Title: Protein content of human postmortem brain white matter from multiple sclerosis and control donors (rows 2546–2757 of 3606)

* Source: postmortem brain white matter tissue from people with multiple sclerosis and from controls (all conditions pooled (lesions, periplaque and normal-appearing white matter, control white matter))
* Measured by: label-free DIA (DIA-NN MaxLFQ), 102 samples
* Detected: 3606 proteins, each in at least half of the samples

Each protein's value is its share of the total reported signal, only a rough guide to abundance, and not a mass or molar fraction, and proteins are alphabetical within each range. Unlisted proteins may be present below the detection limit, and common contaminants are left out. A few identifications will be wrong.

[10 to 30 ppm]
* ABCA2 (ATP-binding cassette sub-family A member 2) [Q9BZC7]
* ABCB7 (Iron-sulfur clusters transporter ABCB7, mitochondrial) [O75027]
* ABHD11 (sn-1-specific diacylglycerol lipase ABHD11) [Q8NFV4]
* ABHD12 (Lysophosphatidylserine lipase ABHD12) [Q8N2K0]
* ABHD17B (Alpha/beta hydrolase domain-containing protein 17B) [Q5VST6]
* ADCY8 (Adenylate cyclase type 8) [P40145]
* ADCYAP1R1 (Pituitary adenylate cyclase-activating polypeptide type I receptor) [P41586]
* AGPS (Alkyldihydroxyacetonephosphate synthase, peroxisomal) [O00116]
* AKR7A3 (Aldo-keto reductase family 7 member A3) [O95154]
* ANTXR1 (Anthrax toxin receptor 1) [Q9H6X2]
* APBA1 (Amyloid-beta A4 precursor protein-binding family A member 1) [Q02410]
* APOA2 (Apolipoprotein A-II) [P02652]
* APOL2 (Apolipoprotein L2) [Q9BQE5]
* ARFGAP1 (ADP-ribosylation factor GTPase-activating protein 1) [Q8N6T3]
* ARFGEF3 (Brefeldin A-inhibited guanine nucleotide-exchange protein 3) [Q5TH69]
* ARFIP1 (Arfaptin-1) [P53367]
* ART3 (Ecto-ADP-ribosyltransferase 3) [Q13508]
* ATP1B3 (Sodium/potassium-transporting ATPase subunit beta-3) [P54709]
* ATP9A (Probable phospholipid-transporting ATPase IIA) [O75110]
* BCKDK (Branched-chain alpha-ketoacid dehydrogenase kinase) [O14874]
* BCLAF1 (Bcl-2-associated transcription factor 1) [Q9NYF8]
* C2CD2L (Phospholipid transfer protein C2CD2L) [O14523]
* CAMK1 (Calcium/calmodulin-dependent protein kinase type 1) [Q14012]
* CCDC127 (Coiled-coil domain-containing protein 127) [Q96BQ5]
* CCDC50 (Coiled-coil domain-containing protein 50) [Q8IVM0]
* CCDC88A (Girdin) [Q3V6T2]
* CCDC91 (Coiled-coil domain-containing protein 91) [Q7Z6B0]
* CD200 (OX-2 membrane glycoprotein) [P41217]
* CDC42BPA (Serine/threonine-protein kinase MRCK alpha) [Q5VT25]
* CDK5RAP3 (CDK5 regulatory subunit-associated protein 3) [Q96JB5]
* CEP170 (Centrosomal protein of 170 kDa) [Q5SW79]
* CEP170B (Centrosomal protein of 170 kDa protein B) [Q9Y4F5]
* CFB (Complement factor B) [P00751]
* CIAO1 (Probable cytosolic iron-sulfur protein assembly protein CIAO1) [O76071]
* CLPTM1 (Putative lipid scramblase CLPTM1) [O96005]
* CLSTN1 (Calsyntenin-1) [O94985]
* CPM (Carboxypeptidase M) [P14384]
* CRADD (Death domain-containing protein CRADD) [P78560]
* CRELD1 (Protein disulfide isomerase CRELD1) [Q96HD1]
* CRIP1 (Cysteine-rich protein 1) [P50238]
* CRTAC1 (Cartilage acidic protein 1) [Q9NQ79]
* CRYZL1 (Quinone oxidoreductase-like protein 1) [O95825]
* CSNK1G2/CSNK1G3 (Casein kinase I isoform gamma-2) [P78368]
* DCAF7 (DDB1- and CUL4-associated factor 7) [P61962]
* DDHD2 (Triacylglycerol hydrolase DDHD2) [O94830]
* DHX36 (ATP-dependent DNA/RNA helicase DHX36) [Q9H2U1]
* DIP2C (Disco-interacting protein 2 homolog C) [Q9Y2E4]
* DNAJB1 (DnaJ homolog subfamily B member 1) [P25685]
* DNAJC19 (Mitochondrial import inner membrane translocase subunit TIM14) [Q96DA6]
* DOCK1 (Dedicator of cytokinesis protein 1) [Q14185]
* DOCK4 (Dedicator of cytokinesis protein 4) [Q8N1I0]
* DUSP23 (Dual specificity protein phosphatase 23) [Q9BVJ7]
* ECI2 (Enoyl-CoA delta isomerase 2) [O75521]
* ECPAS (Proteasome adapter and scaffold protein ECM29) [Q5VYK3]
* EFTUD2 (116 kDa U5 small nuclear ribonucleoprotein component) [Q15029]
* EIF3K (Eukaryotic translation initiation factor 3 subunit K) [Q9UBQ5]
* EMC2 (ER membrane protein complex subunit 2) [Q15006]
* ENO3 (Beta-enolase) [P13929]
* EPM2A (Laforin) [O95278]
* EWSR1 (RNA-binding protein EWS) [Q01844]
* EXOC1 (Exocyst complex component 1) [Q9NV70]
* EXOC4 (Exocyst complex component 4) [Q96A65]
* EXOC5 (Exocyst complex component 5) [O00471]
* EXOC7 (Exocyst complex component 7) [Q9UPT5]
* FAAH (Fatty-acid amide hydrolase 1) [O00519]
* FAM114A2 (Protein FAM114A2) [Q9NRY5]
* FBN1 (Fibrillin-1) [P35555]
* FHIT (Bis(5'-adenosyl)-triphosphatase) [P49789]
* FLII (Protein flightless-1 homolog) [Q13045]
* FMN2 (Formin-2) [Q9NZ56]
* FN1 (Fibronectin) [P02751]
* FSD1L (FSD1-like protein) [Q9BXM9]
* G3BP1 (Ras GTPase-activating protein-binding protein 1) [Q13283]
* GALC (Galactocerebrosidase) [P54803]
* GALE (UDP-glucose 4-epimerase) [Q14376]
* GCHFR (GTP cyclohydrolase 1 feedback regulatory protein) [P30047]
* GDPD1 (Lysophospholipase D GDPD1) [Q8N9F7]
* GGA1 (ADP-ribosylation factor-binding protein GGA1) [Q9UJY5]
* GIMAP4 (GTPase IMAP family member 4) [Q9NUV9]
* GLYR1 (Cytokine-like nuclear factor N-PAC) [Q49A26]
* GM2A (Ganglioside GM2 activator) [P17900]
* GOSR2 (Golgi SNAP receptor complex member 2) [O14653]
* GRM3 (Metabotropic glutamate receptor 3) [Q14832]
* GRPEL1 (GrpE protein homolog 1, mitochondrial) [Q9HAV7]
* GRSF1 (G-rich sequence factor 1) [Q12849]
* GUCY1B1 (Guanylate cyclase soluble subunit beta-1) [Q02153]
* HCLS1 (Hematopoietic lineage cell-specific protein) [P14317]
* HDAC2 (Histone deacetylase 2) [Q92769]
* HECTD3 (E3 ubiquitin-protein ligase HECTD3) [Q5T447]
* HECW1 (E3 ubiquitin-protein ligase HECW1) [Q76N89]
* HPCAL4 (Hippocalcin-like protein 4) [Q9UM19]
* HSBP1 (Heat shock factor-binding protein 1) [O75506]
* HTATIP2 (Protein HTATIP2) [Q9BUP3]
* IGKV1-8/IGKV1-9 (Immunoglobulin kappa variable 1-8) [A0A0C4DH67]
* IGSF1 (Immunoglobulin superfamily member 1) [Q8N6C5]
* IGSF21 (Immunoglobulin superfamily member 21) [Q96ID5]
* ITCH (E3 ubiquitin-protein ligase Itchy homolog) [Q96J02]
* KCTD21 (BTB/POZ domain-containing protein KCTD21) [Q4G0X4]
* KHDRBS1 (KH domain-containing, RNA-binding, signal transduction-associated protein 1) [Q07666]
* KIF3B (Kinesin-like protein KIF3B) [O15066]
* KLC2 (Kinesin light chain 2) [Q9H0B6]
* KPNA3 (Importin subunit alpha-4) [O00505]
* LGALS9 (Galectin-9) [O00182]
* LINGO1 (Leucine-rich repeat and immunoglobulin-like domain-containing nogo receptor-interacting protein 1) [Q96FE5]
* LRSAM1 (E3 ubiquitin-protein ligase LRSAM1) [Q6UWE0]
* LSS (Lanosterol synthase) [P48449]
* LYN (Tyrosine-protein kinase Lyn) [P07948]
* MADD (MAP kinase-activating death domain protein) [Q8WXG6]
* MEAK7 (MTOR-associated protein MEAK7) [Q6P9B6]
* MICOS13 (MICOS complex subunit MIC13) [Q5XKP0]
* MMS19 (MMS19 nucleotide excision repair protein homolog) [Q96T76]
* MX1 (Interferon-induced GTP-binding protein Mx1) [P20591]
* MYH11 (Myosin-11) [P35749]
* NAA15 (N-alpha-acetyltransferase 15, NatA auxiliary subunit) [Q9BXJ9]
* NACA (Nascent polypeptide-associated complex subunit alpha, muscle-specific form) [E9PAV3]
* NAPEPLD (N-acyl-phosphatidylethanolamine-hydrolyzing phospholipase D) [Q6IQ20]
* NDUFB7 (NADH dehydrogenase [ubiquinone] 1 beta subcomplex subunit 7) [P17568]
* NECAB2 (N-terminal EF-hand calcium-binding protein 2) [Q7Z6G3]
* NELL2 (Protein kinase C-binding protein NELL2) [Q99435]
* NF1 (Neurofibromin) [P21359]
* NFS1 (Cysteine desulfurase) [Q9Y697]
* NMD3 (60S ribosomal export protein NMD3) [Q96D46]
* NUCB1 (Nucleobindin-1) [Q02818]
* NUCB2 (Nucleobindin-2) [P80303]
* OSCP1 (Protein OSCP1) [Q8WVF1]
* OXSM (3-oxoacyl-[acyl-carrier-protein] synthase, mitochondrial) [Q9NWU1]
* PALS1 (Protein PALS1) [Q8N3R9]
* PCDH1 (Protocadherin-1) [Q08174]
* PCNP (PEST proteolytic signal-containing nuclear protein) [Q8WW12]
* PDK3 ([Pyruvate dehydrogenase (acetyl-transferring)] kinase isozyme 3, mitochondrial) [Q15120]
* PHAF1 (Phagosome assembly factor 1) [Q9BSU1]
* PHLDB1 (Pleckstrin homology-like domain family B member 1) [Q86UU1]
* PKP4 (Plakophilin-4) [Q99569]
* PLG (Plasminogen) [P00747]
* PML (Protein PML) [P29590]
* PMPCB (Mitochondrial-processing peptidase subunit beta) [O75439]
* PPFIA1 (Liprin-alpha-1) [Q13136]
* PPIG (Peptidyl-prolyl cis-trans isomerase G) [Q13427]
* PPP1R12A (Protein phosphatase 1 regulatory subunit 12A) [O14974]
* PPP2R5E (Serine/threonine-protein phosphatase 2A 56 kDa regulatory subunit epsilon isoform) [Q16537]
* PPP6R2 (Serine/threonine-protein phosphatase 6 regulatory subunit 2) [O75170]
* PRKAR1B (cAMP-dependent protein kinase type I-beta regulatory subunit) [P31321]
* PSD2 (PH and SEC7 domain-containing protein 2) [Q9BQI7]
* PSD3 (PH and SEC7 domain-containing protein 3) [Q9NYI0]
* PUDP (Pseudouridine-5'-phosphatase) [Q08623]
* PURB (Transcriptional regulator protein Pur-beta) [Q96QR8]
* PXN (Paxillin) [P49023]
* RAE1 (mRNA export factor RAE1) [P78406]
* RAP1GAP (Rap1 GTPase-activating protein 1) [P47736]
* RASSF2 (Ras association domain-containing protein 2) [P50749]
* RBM14 (RNA-binding protein 14) [Q96PK6]
* RNF141 (RING finger protein 141) [Q8WVD5]
* RNPS1 (RNA-binding protein with serine-rich domain 1) [Q15287]
* ROGDI (Protein rogdi homolog) [Q9GZN7]
* RPL28 (Large ribosomal subunit protein eL28) [P46779]
* RPN2 (Dolichyl-diphosphooligosaccharide--protein glycosyltransferase subunit 2) [P04844]
* RRBP1 (Ribosome-binding protein 1) [Q9P2E9]
* RUFY1 (RUN and FYVE domain-containing protein 1) [Q96T51]
* SAA1 (Serum amyloid A-1 protein) [P0DJI8]
* SARS2 (Serine--tRNA ligase, mitochondrial) [Q9NP81]
* SCAMP1 (Secretory carrier-associated membrane protein 1) [O15126]
* SCRN3 (Secernin-3) [Q0VDG4]
* SCYL1 (N-terminal kinase-like protein) [Q96KG9]
* SEMA7A (Semaphorin-7A) [O75326]
* SERPINE2 (Glia-derived nexin) [P07093]
* SF3A3 (Splicing factor 3A subunit 3) [Q12874]
* SF3B6 (Splicing factor 3B subunit 6) [Q9Y3B4]
* SGIP1 (SH3-containing GRB2-like protein 3-interacting protein 1) [Q9BQI5]
* SH3KBP1 (SH3 domain-containing kinase-binding protein 1) [Q96B97]
* SH3PXD2A (SH3 and PX domain-containing protein 2A) [Q5TCZ1]
* SHMT1 (Serine hydroxymethyltransferase, cytosolic) [P34896]
* SIAE (Sialate O-acetylesterase) [Q9HAT2]
* SIRT3 (NAD-dependent protein deacetylase sirtuin-3, mitochondrial) [Q9NTG7]
* SLC25A25 (Mitochondrial adenyl nucleotide antiporter SLC25A25) [Q6KCM7]
* SLC27A4 (Long-chain fatty acid transport protein 4) [Q6P1M0]
* SMAD2 (Mothers against decapentaplegic homolog 2) [Q15796]
* SMARCA5 (SWI/SNF-related matrix-associated actin-dependent regulator of chromatin subfamily A member 5) [O60264]
* SMYD5 (Protein-lysine N-trimethyltransferase SMYD5) [Q6GMV2]
* SNRPC (U1 small nuclear ribonucleoprotein C) [P09234]
* SPARCL1 (SPARC-like protein 1) [Q14515]
* SQSTM1 (Sequestosome-1) [Q13501]
* SRP68 (Signal recognition particle subunit SRP68) [Q9UHB9]
* SRRT (Serrate RNA effector molecule homolog) [Q9BXP5]
* STAT5B (Signal transducer and activator of transcription 5B) [P51692]
* STK4 (Serine/threonine-protein kinase 4) [Q13043]
* STON2 (Stonin-2) [Q8WXE9]
* STRN3 (Striatin-3) [Q13033]
* STXBP5 (Syntaxin-binding protein 5) [Q5T5C0]
* SUMF2 (Inactive C-alpha-formylglycine-generating enzyme 2) [Q8NBJ7]
* SYN3 (Synapsin-3) [O14994]
* TACO1 (Translational activator of cytochrome c oxidase 1) [Q9BSH4]
* TAOK1 (Serine/threonine-protein kinase TAO1) [Q7L7X3]
* TMEM30A (Cell cycle control protein 50A) [Q9NV96]
* TRAPPC5 (Trafficking protein particle complex subunit 5) [Q8IUR0]
* TRAPPC6B (Trafficking protein particle complex subunit 6B) [Q86SZ2]
* TRMT112 (Multifunctional methyltransferase subunit TRM112-like protein) [Q9UI30]
* TSC2 (Tuberin) [P49815]
* TSFM (Elongation factor Ts, mitochondrial) [P43897]
* TSPAN15 (Tetraspanin-15) [O95858]
* UBAP2L (Ubiquitin-associated protein 2-like) [Q14157]
* UBL4A (Ubiquitin-like protein 4A) [P11441]
* UROD (Uroporphyrinogen decarboxylase) [P06132]
* USP10 (Ubiquitin carboxyl-terminal hydrolase 10) [Q14694]
* USP47 (Ubiquitin carboxyl-terminal hydrolase 47) [Q96K76]
* VPS11 (Vacuolar protein sorting-associated protein 11 homolog) [Q9H270]
* VPS13A (Intermembrane lipid transfer protein VPS13A) [Q96RL7]
* VPS45 (Vacuolar protein sorting-associated protein 45) [Q9NRW7]
* WASF3 (Actin-binding protein WASF3) [Q9UPY6]
* WDR91 (WD repeat-containing protein 91) [A4D1P6]
* YAP1 (Transcriptional coactivator YAP1) [P46937]
* YBX1 (Y-box-binding protein 1) [P67809]
* ZNF428 (Zinc finger protein 428) [Q96B54]